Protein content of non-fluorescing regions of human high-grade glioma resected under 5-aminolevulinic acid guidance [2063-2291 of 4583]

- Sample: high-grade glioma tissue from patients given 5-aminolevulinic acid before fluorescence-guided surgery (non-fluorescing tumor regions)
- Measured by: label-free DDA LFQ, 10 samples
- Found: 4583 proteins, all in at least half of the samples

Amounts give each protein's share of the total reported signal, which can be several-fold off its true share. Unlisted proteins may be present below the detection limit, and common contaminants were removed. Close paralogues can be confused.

symbol	protein id	amount (ppm)
PPP6R3	Q5H9R7	41
PACSIN2	Q9UNF0	41
LUM	P51884	41
SRRM2	Q9UQ35	41
PPP1R9B	Q96SB3	41
AP3D1	O14617	41
PCSK1	P29120	41
TRA2A	Q13595	41
SORT1	Q99523	41
NTRK2	Q16620	41
OPALIN	Q96PE5	41
NAA15	Q9BXJ9	41
SLC12A4/SLC12A6	Q9UP95	41
BST1	Q10588	41
EBP	Q15125	41
AFG3L2	Q9Y4W6	41
NAE1	Q13564	41
SERPINB1	P30740	41
DPP6	P42658	41
TMEM33	P57088	40
ERAP1	Q9NZ08	40
SQOR	Q9Y6N5	40
SHMT1	P34896	40
ADK	P55263	40
RPA1	P27694	40
LAMC3	Q9Y6N6	40
MCMBP	Q9BTE3	40
LAMTOR4	Q0VGL1	40
RBM14	Q96PK6	40
ROCK2	O75116	40
CCDC93	Q567U6	40
SLC12A2	P55011	40
SCAMP1	O15126	40
LUC7L2	Q9Y383	40
COA6	Q5JTJ3	40
CCDC6	Q16204	40
PPP5C	P53041	40
PPP1R14A	Q96A00	40
COA3	Q9Y2R0	40
EIF2S2	P20042	40
DNAJB11	Q9UBS4	40
CPNE6	O95741	40
DNAJC8	O75937	40
RALB	P11234	40
SACM1L	Q9NTJ5	39
DOCK4	Q8N1I0	39
ENSA	O43768	39
NOLC1	Q14978	39
LAMTOR2	Q9Y2Q5	39
LINGO1	Q96FE5	39
DNAJC11	Q9NVH1	39
PLPP3	O14495	39
POLR1C	O15160	39
DOCK7	Q96N67	39
ITIH4	Q14624	39
ARPP19	P56211	39
DTD1	Q8TEA8	39
PANK4	Q9NVE7	39
TOR1AIP1	Q5JTV8	39
ACAN	P16112	39
DMTN	Q08495	39
CPE	P16870	39
CSNK2A2	P19784	39
CLASP2	O75122	39
PSMB8	P28062	39
TNPO2	O14787	39
ADSL	P30566	39
LRPAP1	P30533	39
NECAP2	Q9NVZ3	39
UBQLN1	Q9UMX0	39
IGHV3-33/IGHV3-30-3/IGHV3-53/…	P01772	39
GABARAPL2	P60520	39
RRBP1	Q9P2E9	39
TIPRL	O75663	39
LIMCH1	Q9UPQ0	39
NPLOC4	Q8TAT6	39
ICAM5	Q9UMF0	39
EIF3F	O00303	39
FUBP1	Q96AE4	39
SCAMP5	Q8TAC9	39
IGFBP7	Q16270	39
CPLX2	Q6PUV4	39
ISOC1	Q96CN7	39
ATP13A1	Q9HD20	39
SLC25A20	O43772	39
EPHB2	P29323	39
PPP1R2/PPP1R2B	P41236	39
AP1G1	O43747	39
WDR77	Q9BQA1	39
AP3S1	Q92572	39
COMMD9	Q9P000	39
TPP2	P29144	38
TYMP	P19971	38
BAX	Q07812	38
AGL	P35573	38
SCAMP2	O15127	38
ZNF207	O43670	38
WIPI2	Q9Y4P8	38
PPIH	O43447	38
VAMP3	Q15836	38
UBA3	Q8TBC4	38
SORL1	Q92673	38
SPCS2	Q15005	38
LRRC57	Q8N9N7	38
GLG1	Q92896	38
GOLIM4	O00461	38
SERPINB6	P35237	38
SMAP2	Q8WU79	38
LPP	Q93052	38
FUBP3	Q96I24	38
GSTZ1	O43708	38
ASMTL	O95671	38
TMED4	Q7Z7H5	38
UBA5	Q9GZZ9	38
NDUFB7	P17568	38
TMOD3	Q9NYL9	38
GCLC	P48506	38
SLC6A11	P48066	38
SETDB1	Q15047	38
ARMC10	Q8N2F6	38
STT3A	P46977	38
SELENOI	Q9C0D9	38
FBXO41	Q8TF61	38
MCTS1	Q9ULC4	38
KIF2A	O00139	38
RNPS1	Q15287	38
SLC6A1	P30531	38
DIP2B	Q9P265	38
APOA4	P06727	38
NEK9	Q8TD19	38
EIF3D	O15371	37
RHOT1	Q8IXI2	37
MGLL	Q99685	37
CPNE2	Q96FN4	37
SAFB	Q15424	37
LGALS9	O00182	37
GAD2	Q05329	37
GSK3A	P49840	37
EIF5B	O60841	37
BAG6	P46379	37
GMPR2	Q9P2T1	37
CBS	P35520	37
LNPK	Q9C0E8	37
AZGP1	P25311	37
APOL2	Q9BQE5	37
CHORDC1	Q9UHD1	37
SPTBN4	Q9H254	37
VPS13A	Q96RL7	37
SV2A	Q7L0J3	37
IGLV1-47	P01700	37
SMG1	Q96Q15	37
AIP	O00170	37
NAGLU	P54802	37
RAB6D	Q53S08	37
POLDIP2	Q9Y2S7	37
L3HYPDH	Q96EM0	37
PTN	P21246	37
NDUFB6	O95139	37
ALOX5	P09917	37
MTSS2	Q765P7	37
CORO7	P57737	37
STX4	Q12846	37
EIF3L	Q9Y262	37
PPP3R1	P63098	37
GPRC5B	Q9NZH0	36
RPA2	P15927	36
AGPAT5	Q9NUQ2	36
ILVBL	A1L0T0	36
TIMM10	P62072	36
NIT1	Q86X76	36
ARL15	Q9NXU5	36
RNF213	Q63HN8	36
IPO9	Q96P70	36
RBX1	P62877	36
NT5C2	P49902	36
TBC1D13	Q9NVG8	36
TIGAR	Q9NQ88	36
ABI2	Q9NYB9	36
ACOX1	Q15067	36
CTSC	P53634	36
TSC22D4	Q9Y3Q8	36
MYO6	Q9UM54	36
SNRPA1	P09661	36
FKBP8	Q14318	36
M6PR	P20645	36
CAB39	Q9Y376	36
VPS28	Q9UK41	36
ENTPD1	P49961	36
RAP1GAP	P47736	36
RCC1	P18754	36
EMILIN1	Q9Y6C2	36
RBM4	Q9BWF3	35
ERI3	O43414	35
RAB24	Q969Q5	35
CAST	P20810	35
TXNRD2	Q9NNW7	35
EPS15	P42566	35
APOC2	P02655	35
PRPF31	Q8WWY3	35
NASP	P49321	35
DENR	O43583	35
SRR	Q9GZT4	35
PLXNB2	O15031	35
RBP1	P09455	35
TMX4	Q9H1E5	35
SLC6A17	Q9H1V8	35
UBA6	A0AVT1	35
TOR1AIP2	Q8NFQ8	35
EMC7	Q9NPA0	35
OXR1	Q8N573	35
PCCA	P05165	35
EPN1	Q9Y6I3	35
FCER1G	P30273	35
ARHGAP18	Q8N392	35
AGFG1	P52594	35
MICOS10	Q5TGZ0	35
UFC1	Q9Y3C8	35
BLTP2	Q14667	35
SH3PXD2B	A1X283	35
EIF2AK2	P19525	35
FN3KRP	Q9HA64	35
BAIAP2	Q9UQB8	35
NQO1	P15559	35
ACAD9	Q9H845	35
ATPAF1	Q5TC12	35
CLINT1	Q14677	35
NDUFAF1	Q9Y375	35
SLC17A7	Q9P2U7	35
DDRGK1	Q96HY6	35